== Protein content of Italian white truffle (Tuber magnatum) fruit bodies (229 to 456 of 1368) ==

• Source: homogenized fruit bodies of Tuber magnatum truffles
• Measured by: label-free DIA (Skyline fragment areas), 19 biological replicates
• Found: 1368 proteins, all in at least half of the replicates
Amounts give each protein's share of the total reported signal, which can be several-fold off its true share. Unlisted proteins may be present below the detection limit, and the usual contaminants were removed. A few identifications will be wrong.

rank,gene name,accession,description,share (ppm)
229,GSTUAT00003969001,A0A292PYQ0,GTP cyclohydrolase N-terminal domain-containing protein,630
230,GSTUAT00004609001,A0A292PUQ1,Aminopeptidase,630
231,GSTUM_00010279001,D5GLN1,(Perigord truffle) hypothetical protein,630
232,GSTUAT00005837001,A0A292PR07,alpha-mannosidase,630
233,C7212DRAFT_273389,A0A317T2V8,Subtilisin-like protein,630
234,GSTUAT00005062001,A0A292PTA9,"Isocitrate dehydrogenase [NAD] subunit 2, mitochondrial",620
235,C7212DRAFT_359685,A0A317SFD2,tyrosinase,620
236,C7212DRAFT_330593,A0A317SI77,Vacuolar serine protease,620
237,C7212DRAFT_230446,A0A317SCT7,"1,3-beta-glucanosyltransferase",620
238,C7212DRAFT_350026,A0A317T1P3,Mitochondrial glyco protein,610
239,C7212DRAFT_272517,A0A317SXM7,UTP--glucose-1-phosphate uridylyltransferase,610
240,GSTUM_00011422001,D5GNQ0,(Perigord truffle) hypothetical protein,610
241,C7212DRAFT_326909,A0A317SJD9,Carbohydrate-Binding Module Family 48 protein,600
242,GSTUAT00000862001,A0A292Q7Y5,WSC domain-containing protein,600
243,GSTUAT00003056001,A0A292Q219,Cyanovirin-N domain-containing protein,600
244,C7212DRAFT_330499,A0A317SIE9,Uncharacterized protein,590
245,C7212DRAFT_274667,A0A317T1J3,Di-copper centre-containing protein,590
246,C7212DRAFT_300863,A0A317SFV4,Amine oxidase,590
247,GSTUM_00009337001,D5GK30,(Perigord truffle) hypothetical protein,580
248,C7212DRAFT_314768,A0A317STC1,Uncharacterized protein,580
249,C7212DRAFT_351109,A0A317SUY0,Alkaline phosphatase,580
250,C7212DRAFT_174162,A0A317SSP3,NAD-specific glutamate dehydrogenase,580
251,GSTUAT00002947001,A0A292PZL9,Phosphoenolpyruvate carboxykinase (ATP),580
252,GSTUAT00002421001,A0A292Q424,CENP-V/GFA domain-containing protein,570
253,GSTUAT00007513001,A0A292PPF2,Metallo-beta-lactamase domain-containing protein,570
254,GSTUAT00003966001,A0A292PZ61,tyrosinase,570
255,GSTUAT00001812001,A0A292Q2L6,inositol-3-phosphate synthase,570
256,GSTUAT00007740001,A0A292PNH0,Ubiquitin-like domain-containing protein,560
257,C7212DRAFT_340139,A0A317SZC0,Ribosomal protein 60S,550
258,C7212DRAFT_202566,A0A317SLS5,Small COPII coat GTPase SAR1,540
259,C7212DRAFT_326297,A0A317SPN1,Inhibitor I9 domain-containing protein,540
260,GSTUAT00008621001,A0A292PLB4,MTHFR SAM-binding regulatory domain-containing protein,540
261,GSTUAT00005924001,A0A292PS88,Plasma membrane ATPase,540
262,GSTUAT00002774001,A0A292Q106,thioredoxin-dependent peroxiredoxin,540
263,C7212DRAFT_333700,A0A317SHZ3,Rhodanese-like protein,540
264,GSTUAT00007617001,A0A292PLB5,"1,4-alpha-glucan-branching enzyme",530
265,GSTUAT00005362001,A0A292PV91,NAD-specific glutamate dehydrogenase,530
266,GSTUAT00001947001,A0A292Q5B6,Het-C-domain-containing protein,530
267,GSTUAT00000114001,A0A292QAM6,Proteasome subunit beta,530
268,C7212DRAFT_352732,A0A317SLR4,NTF2-domain-containing protein,530
269,GSTUAT00002054001,A0A292Q520,2-methylcitrate dehydratase,520
270,C7212DRAFT_328811,A0A317SK37,Band 7 domain-containing protein,520
271,GSTUAT00004373001,A0A292PYG3,40S ribosomal protein S21,520
272,C7212DRAFT_223557,A0A317SGD6,HSP20-like chaperone,520
273,GSTUAT00005914001,A0A292PS79,Uncharacterized protein,520
274,GSTUAT00002616001,A0A292Q3Z2,Citrate synthase,520
275,C7212DRAFT_344856,A0A317SM86,Uncharacterized protein,510
276,C7212DRAFT_360242,A0A317SFP9,RPEL repeat protein,510
277,GSTUAT00004741001,A0A292PU59,ATP citrate synthase,510
278,GSTUAT00001639001,A0A292Q3I1,40S ribosomal protein S4,500
279,GSTUAT00004273001,A0A292PVT3,Cobalamin-independent methionine synthase MetE C-terminal/archaeal domain-containing protein,500
280,GSTUM_00008333001,D5GI86,alpha-glucosidase,500
281,GSTUAT00006405001,A0A292PPG0,Peroxisomal hydratase-dehydrogenase-epimerase,500
282,GSTUAT00008241001,A0A292PM52,RRM domain-containing protein,500
283,GSTUAT00007653001,A0A292PL43,Ketoreductase domain-containing protein,500
284,GSTUAT00008857001,A0A292PI74,Aminopeptidase,490
285,C7212DRAFT_279980,A0A317SQ40,TPR-like protein,490
286,GSTUM_00006427001,D5GE86,5'-deoxynucleotidase,490
287,GSTUM_00010016001,D5GL57,Sulfite reductase [NADPH] subunit beta,490
288,C7212DRAFT_360359,A0A317SF98,mitochondrial processing peptidase,490
289,C7212DRAFT_336925,A0A317SEI9,Peptidyl-prolyl cis-trans isomerase,490
290,GSTUAT00005248001,A0A292PSM5,"ATP synthase subunit d, mitochondrial",490
291,GSTUAT00008363001,A0A292PK96,Alkaline phosphatase,490
292,GSTUAT00001647001,A0A292Q6N1,"glucan 1,3-beta-glucosidase",490
293,C7212DRAFT_338601,A0A317SDE0,Calcofluor white hypersensitive protein,480
294,C7212DRAFT_358247,A0A317SWP0,Transketolase,480
295,C7212DRAFT_333980,A0A317SFX4,Glutathione S-transferase omega-like 2,480
296,C7212DRAFT_361902,A0A317SY87,AAA ATPase,480
297,GSTUAT00001712001,A0A292Q5L6,T6SS Phospholipase effector Tle1-like catalytic domain-containing protein,480
298,C7212DRAFT_324285,A0A317SN75,AICARFT/IMPCHase bienzyme,470
299,C7212DRAFT_297636,A0A317SPK3,"Succinate dehydrogenase [ubiquinone] flavoprotein subunit, mitochondrial",470
300,GSTUAT00003160001,A0A292Q248,FMN hydroxy acid dehydrogenase domain-containing protein,470
301,GSTUAT00004021001,A0A292PXM1,Calponin-homology (CH) domain-containing protein,470
302,C7212DRAFT_305823,A0A317T1U9,NAD(P)-binding protein,470
303,GSTUAT00001429001,A0A292Q3Z4,Tropomyosin,470
304,GSTUM_00006685001,D5GF07,Histone H3,470
305,GSTUAT00001758001,A0A292Q546,Small ribosomal subunit protein uS5,470
306,C7212DRAFT_306853,A0A317T220,GroES-like protein,470
307,GSTUM_00009419001,D5GK81,40S ribosomal protein S21,460
308,GSTUAT00008715001,A0A292PL40,glutamine--fructose-6-phosphate transaminase (isomerizing),460
309,C7212DRAFT_332458,A0A317SI51,Eukaryotic translation initiation factor 5A,460
310,GSTUM_00012085001,D5GPX9,Small COPII coat GTPase SAR1,460
311,GSTUAT00008057001,A0A292PM50,Inosine-5'-monophosphate dehydrogenase,460
312,GSTUM_00010410001,D5GLT6,Proteasome subunit alpha type,460
313,GSTUM_00011095001,D5GN53,transketolase,460
314,GSTUAT00007608001,A0A292PP80,Peptidase A1 domain-containing protein,450
315,GSTUAT00006298001,A0A292PSZ1,Septin-type G domain-containing protein,450
316,C7212DRAFT_195102,A0A317SNW1,HMG box domain-containing protein,450
317,GSTUAT00002700001,A0A292Q038,NmrA-like domain-containing protein,450
318,C7212DRAFT_298633,A0A317SJ40,Calreticulin-domain-containing protein,440
319,GSTUAT00001949001,A0A292Q242,Band 7 domain-containing protein,440
320,GSTUAT00003858001,A0A292Q045,"Succinate dehydrogenase [ubiquinone] flavoprotein subunit, mitochondrial",440
321,GSTUAT00003447001,A0A292PY08,tyrosinase,440
322,GSTUM_00005187001,D5GA91,Mitochondrial import inner membrane translocase subunit,440
323,GSTUAT00006439001,A0A292PPK3,Aspartate aminotransferase,430
324,GSTUM_00008248001,D5GI33,thioredoxin-dependent peroxiredoxin,430
325,GSTUAT00001568001,A0A292Q5S8,V-type proton ATPase catalytic subunit A,430
326,C7212DRAFT_367036,A0A317SC01,Cytochrome b5,430
327,GSTUAT00008315001,A0A292PJ97,Cleavage and polyadenylation specificity factor subunit 5,430
328,C7212DRAFT_198253,A0A317SLE1,Glutathione reductase,430
329,C7212DRAFT_296866,A0A317SVA0,WSC-domain-containing protein,430
330,GSTUAT00007238001,A0A292PQC6,Cytochrome b5 heme-binding domain-containing protein,430
331,GSTUAT00008949001,A0A292PKG0,glycogenin glucosyltransferase,430
332,GSTUAT00004269001,A0A292PVM0,Hydantoinase B/oxoprolinase domain-containing protein,430
333,C7212DRAFT_354929,A0A317SDT5,D-lactate dehydratase,430
334,cyn1,A0A317T2R2,Cyanate hydratase,420
335,C7212DRAFT_329695,A0A317SK65,Hydrophobic surface binding protein A,420
336,C7212DRAFT_313682,A0A317SWA5,Gamma interferon inducible lysosomal thiol reductase GILT,420
337,RPS0,A0A292PP70,Small ribosomal subunit protein uS2,420
338,GSTUM_00004090001,D5G4F8,Glutathione S-transferase omega-like 2,420
339,GSTUAT00001960001,A0A292Q597,Obg-like ATPase 1,420
340,GSTUAT00001688001,A0A292Q5C4,E2 ubiquitin-conjugating enzyme,410
341,C7212DRAFT_316726,A0A317SRW7,4-aminobutyrate aminotransferase,410
342,C7212DRAFT_336195,A0A317SFT1,Cell division/GTP binding protein,410
343,GSTUAT00007467001,A0A292PPR1,Cysteine synthase 1,410
344,C7212DRAFT_301209,A0A317SHP8,"ATP synthase subunit 5, mitochondrial",410
345,C7212DRAFT_209511,A0A317SN18,Reticulon-like protein,410
346,GSTUAT00006923001,A0A292PPC8,Large ribosomal subunit protein uL18 C-terminal eukaryotes domain-containing protein,400
347,GSTUM_00008228001,D5GI16,(Perigord truffle) hypothetical protein,400
348,GSTUAT00001569001,A0A292Q3A9,Ubiquitin-activating enzyme E1 1,400
349,C7212DRAFT_321611,A0A317SR22,Ubiquitin carboxyl-terminal hydrolase,400
350,GSTUAT00008058001,A0A292PL55,Aspartate aminotransferase,400
351,GSTUAT00004740001,A0A292PWH8,ATP citrate synthase,400
352,GSTUAT00001907001,A0A292Q4W7,TauD/TfdA-like domain-containing protein,400
353,GSTUAT00001562001,A0A292Q358,Rho GDP-dissociation inhibitor,400
354,C7212DRAFT_307754,A0A317SZR8,"Succinate dehydrogenase [ubiquinone] iron-sulfur subunit, mitochondrial",400
355,GSTUAT00008644001,A0A292PLA2,Phosphoglycerate kinase,400
356,GSTUAT00004406001,A0A292PYH0,40S ribosomal protein S17,400
357,GSTUAT00008844001,A0A292PID2,Proteasome subunit alpha type,390
358,GSTUAT00003067001,A0A292Q060,K Homology domain-containing protein,390
359,GSTUAT00005964001,A0A292PTW9,26S proteasome regulatory subunit 6B homolog,390
360,GSTUAT00007735001,A0A292PNU3,T-complex protein 1 subunit gamma,390
361,GSTUAT00007753001,A0A292PN21,40S ribosomal protein S28,390
362,GSTUAT00002246001,A0A292Q3S5,MGS-like domain-containing protein,390
363,GSTUAT00004621001,A0A292PW35,O-acetylhomoserine aminocarboxypropyltransferase,380
364,C7212DRAFT_283869,A0A317SJQ9,FMN-dependent alpha-hydroxy acid dehydrogenase,380
365,C7212DRAFT_358742,A0A317SKK5,Pyrroline-5-carboxylate reductase,380
366,GSTUAT00003042001,A0A292PYX6,Peptide hydrolase,380
367,GSTUM_00000288001,D5G530,(Perigord truffle) hypothetical protein,380
368,GSTUAT00005296001,A0A292PW30,Importin-95,380
369,GSTUAT00005117001,A0A292PUN7,Pyruvate carboxylase,370
370,C7212DRAFT_295357,A0A317ST64,Folic acid synthesis protein FOL1,370
371,GSTUM_00009719001,D5GKR5,aspartyl aminopeptidase,370
372,GSTUAT00008556001,A0A292PLG9,DUF7707 domain-containing protein,370
373,C7212DRAFT_309992,A0A317SZS6,Glycine cleavage system H protein,370
374,C7212DRAFT_323626,A0A317SXU7,inositol-3-phosphate synthase,360
375,GSTUAT00000521001,A0A292Q777,Peptidase M20 dimerisation domain-containing protein,360
376,GSTUAT00002879001,A0A292Q0M4,Cellobiose dehydrogenase cytochrome domain-containing protein,360
377,GSTUM_00001682001,D5G6B0,(Perigord truffle) hypothetical protein,360
378,GSTUAT00005709001,A0A292PRA2,ATP-dependent RNA helicase FAL1,350
379,GSTUAT00003180001,A0A292Q269,Uncharacterized protein,350
380,GSTUAT00008723001,A0A292PL28,homocitrate synthase,350
381,C7212DRAFT_367230,A0A317SBD7,tyrosinase,350
382,C7212DRAFT_344456,A0A317SNC1,Phosphoglycerate kinase,340
383,C7212DRAFT_276193,A0A317T0U6,EEF1-gamma domain-containing protein,340
384,GSTUAT00005521001,A0A292PVE1,Trehalose-6-phosphate synthase,340
385,GSTUAT00003106001,A0A292Q270,Phosphatase PP2A regulatory subunit A/Splicing factor 3B subunit 1-like HEAT repeat domain-containing protein,340
386,C7212DRAFT_342624,A0A317SWF5,"6,7-dimethyl-8-ribityllumazine synthase",340
387,GSTUAT00002399001,A0A292Q321,Delta-aminolevulinic acid dehydratase,340
388,C7212DRAFT_321419,A0A317SNY5,S-adenosyl-L-methionine-dependent methyltransferase,340
389,GSTUAT00005175001,A0A292PVH1,Amino acid permease/ SLC12A domain-containing protein,340
390,C7212DRAFT_349615,A0A317T0B8,Translationally-controlled tumor protein homolog,340
391,GSTUAT00002224001,A0A292Q1N2,"2,3-bisphosphoglycerate-independent phosphoglycerate mutase",340
392,GSTUAT00007794001,A0A292PMX1,PCI domain-containing protein,330
393,GSTUAT00008909001,A0A292PKJ3,Clp R domain-containing protein,330
394,GSTUAT00008701001,A0A292PKA9,Phytase-like domain-containing protein,330
395,GSTUAT00003859001,A0A292PZ56,26S proteasome regulatory subunit 7 homolog,330
396,GSTUAT00001962001,A0A292Q4P2,SMP-30/Gluconolactonase/LRE-like region domain-containing protein,330
397,GSTUM_00008743001,D5GIY8,(Perigord truffle) hypothetical protein,330
398,GSTUM_00002097001,D5G6L6,(Perigord truffle) hypothetical protein,330
399,GSTUAT00007156001,A0A292PPN2,Formate dehydrogenase,330
400,C7212DRAFT_360371,A0A317SBE2,Phosphatidylserine decarboxylase,330
401,GSTUM_00003300001,D5G9B7,(Perigord truffle) hypothetical protein,330
402,GSTUAT00005692001,A0A292PTW4,methylmalonate-semialdehyde dehydrogenase (CoA acylating),330
403,C7212DRAFT_353789,A0A317SJ64,L-lactate dehydrogenase (cytochrome),330
404,GSTUM_00009058001,D5GJK9,Enolase,320
405,GSTUM_00006321001,D5GDX3,Pyruvate decarboxylase,320
406,GSTUAT00008637001,A0A292PIR1,Ribosomal protein L30 ferredoxin-like fold domain-containing protein,320
407,GSTUAT00001483001,A0A292Q3L6,RRM domain-containing protein,320
408,GSTUAT00003522001,A0A292Q0I0,Polyadenylate-binding protein,320
409,C7212DRAFT_177443,A0A317SVY7,V-type proton ATPase catalytic subunit A,320
410,GSTUAT00002663001,A0A292Q070,3-deoxy-7-phosphoheptulonate synthase,320
411,GSTUAT00008563001,A0A292PLH2,Ribosomal protein L11 C-terminal domain-containing protein,320
412,GSTUM_00011835001,D5GPG5,"Ketol-acid reductoisomerase, mitochondrial",320
413,GSTUM_00002301001,D5G6V8,Flavin-containing monooxygenase 1,320
414,GSTUM_00010534001,D5GM55,Cytidine deaminase,320
415,GSTUAT00003162001,A0A292PYU7,Peptidase M3A/M3B catalytic domain-containing protein,320
416,C7212DRAFT_161111,A0A317T1U0,beta-glucosidase,310
417,GSTUAT00007286001,A0A292PPD7,60S acidic ribosomal protein P2,310
418,GSTUM_00006053001,D5GD60,Nuclear movement protein nudC,310
419,C7212DRAFT_313708,A0A317ST29,Rho GDP-dissociation inhibitor,310
420,GSTUAT00005705001,A0A292PU30,calcium/calmodulin-dependent protein kinase,310
421,GSTUAT00002552001,A0A292Q3K8,Uncharacterized protein,310
422,C7212DRAFT_361395,A0A317T2F2,HAD-superfamily hydrolase,310
423,GSTUAT00002327001,A0A292Q423,Peptidase S8/S53 domain-containing protein,310
424,GSTUAT00000921001,A0A292Q8K0,BTB domain-containing protein,310
425,C7212DRAFT_362855,A0A317SS04,Orc1-like AAA ATPase domain-containing protein,310
426,GSTUAT00000102001,A0A292QA11,Large ribosomal subunit protein uL4 C-terminal domain-containing protein,310
427,GSTUM_00004708001,D5G7S8,(Perigord truffle) hypothetical protein,310
428,GSTUAT00001054001,A0A292Q4S6,Peptidase M20 dimerisation domain-containing protein,300
429,C7212DRAFT_351834,A0A317SQL8,Elongation factor 1-beta,300
430,GSTUM_00006862001,D5GFF0,alcohol dehydrogenase,300
431,C7212DRAFT_356624,A0A317SZC3,Zn-dependent exopeptidase,300
432,GSTUAT00007033001,A0A292PQW7,Uncharacterized protein,300
433,GSTUAT00009058001,A0A292PIN5,T-complex protein 1 subunit epsilon,300
434,GSTUAT00001141001,A0A292Q500,BAR domain-containing protein,300
435,GSTUAT00002671001,A0A292Q1D1,ATP-dependent RNA helicase DED1,300
436,C7212DRAFT_365474,A0A317SIA3,Uncharacterized protein,300
437,C7212DRAFT_329617,A0A317SHV0,Glyceraldehyde-3-phosphate dehydrogenase,290
438,GSTUAT00003869001,A0A292PZ66,proline--tRNA ligase,290
439,GSTUAT00005744001,A0A292PUQ6,60S acidic ribosomal protein P0,290
440,GSTUAT00000758001,A0A292Q865,Ubiquitin-like domain-containing protein,290
441,GSTUM_00006890001,D5GFH0,(Perigord truffle) hypothetical protein,290
442,GSTUAT00007711001,A0A292PP20,"Ketol-acid reductoisomerase, mitochondrial",290
443,C7212DRAFT_365176,A0A317SIM3,Biogenesis of lysosome-related organelles complex 1 subunit CNL1,290
444,GSTUM_00010862001,D5GMP1,alpha-glucosidase,290
445,GSTUAT00004224001,A0A292PW44,Cell wall mannoprotein PIR1-like C-terminal domain-containing protein,290
446,C7212DRAFT_328329,A0A317SIB9,protein disulfide-isomerase,290
447,GSTUAT00006699001,A0A292PNU1,NodB homology domain-containing protein,290
448,GSTUAT00001413001,A0A292Q405,Vacuolar proton pump subunit B,290
449,GSTUAT00005870001,A0A292PSE4,Uncharacterized protein,290
450,GSTUAT00003079001,A0A292PYZ9,26S proteasome regulatory subunit RPN2,280
451,C7212DRAFT_301517,A0A317SEU8,Importin N-terminal domain-containing protein,280
452,C7212DRAFT_280301,A0A317SR87,Phosphoacetylglucosamine mutase,280
453,GSTUAT00003889001,A0A292PZ37,Glucose-methanol-choline oxidoreductase N-terminal domain-containing protein,280
454,GSTUAT00003104001,A0A292Q1A1,Nicotinamide N-methyltransferase,280
455,GSTUM_00004607001,D5G7L2,(Perigord truffle) hypothetical protein,280
456,GSTUM_00010358001,D5GLQ7,(Perigord truffle) hypothetical protein,280